== Oryza sativa Small ribosomal subunit protein uS8c (Os02g0478600) ==

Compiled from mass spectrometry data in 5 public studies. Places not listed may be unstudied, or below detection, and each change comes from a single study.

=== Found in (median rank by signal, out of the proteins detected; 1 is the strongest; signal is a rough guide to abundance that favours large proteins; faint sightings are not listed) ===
- seed: no. 140 of 6000 (1 study)
- leaf: no. 300 of 7800 (3 studies, 110 to 1800)
- cultured cells: no. 810 of 1900 (1 study)

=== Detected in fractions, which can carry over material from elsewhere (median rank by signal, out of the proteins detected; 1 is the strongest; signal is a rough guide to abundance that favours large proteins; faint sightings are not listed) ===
- mature grain, starch granules: no. 190 of 1200 (1 study)

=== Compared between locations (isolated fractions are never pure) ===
- seed vs leaf — Oryza sativa — 1.5x higher (n=3)